# Photocrosslinked interactors of Twin-Strep-tagged ARF1 labeled with a myristate probe in human HEK293 cells

ARF1 is a small GTPase, myristoylated at its N-terminal glycine, that recruits coat proteins to Golgi membranes. HEK293 cells expressing Twin-Strep-tagged ARF1 were fed X10, a myristic acid analog with a UV-activatable diazirine and a clickable alkyne, which N-myristoyltransferases attach in place of myristate. After UV crosslinking in live cells, lysates were boiled in SDS to remove non-covalent partners, and tagged proteins were enriched on Strep-Tactin beads. The comparison is with a Strep-tagged mCitrine control that is not myristoylated.

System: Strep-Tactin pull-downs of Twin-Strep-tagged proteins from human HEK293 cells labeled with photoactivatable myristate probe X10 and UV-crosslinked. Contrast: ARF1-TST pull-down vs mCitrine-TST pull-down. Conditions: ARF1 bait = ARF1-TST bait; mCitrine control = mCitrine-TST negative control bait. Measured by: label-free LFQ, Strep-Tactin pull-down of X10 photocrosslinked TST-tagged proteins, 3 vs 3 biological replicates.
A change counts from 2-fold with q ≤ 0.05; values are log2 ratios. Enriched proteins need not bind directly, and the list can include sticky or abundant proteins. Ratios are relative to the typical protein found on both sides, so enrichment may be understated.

Of 327 proteins compared, 1 was enriched.

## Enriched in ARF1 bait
  ADP-ribosylation factor 1 (ARF1/ARF3) — +12.5, 3/3 agree

Apart from the ARF1 bait itself, no protein passed the test against the control, so this comparison names no crosslinked partner of ARF1; weaker partners may fall below the threshold. ARF1 and ARF3 are nearly identical in sequence, and the peptides detected here did not distinguish them.